== 5577808 (Dephospho-CoA kinase domain-containing protein) in Aedes aegypti ==

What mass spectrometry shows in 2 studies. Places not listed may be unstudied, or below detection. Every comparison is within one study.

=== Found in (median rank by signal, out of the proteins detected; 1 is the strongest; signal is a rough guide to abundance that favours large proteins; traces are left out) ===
  embryo (Aedes aegypti with Wolbachia pipientis)	no. 480 of 1000 (1 study)
  midgut	no. 1400 of 2900 (1 study)

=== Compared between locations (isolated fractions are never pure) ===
  early embryo vs testis — Aedes aegypti — quantified only in embryo (n=3)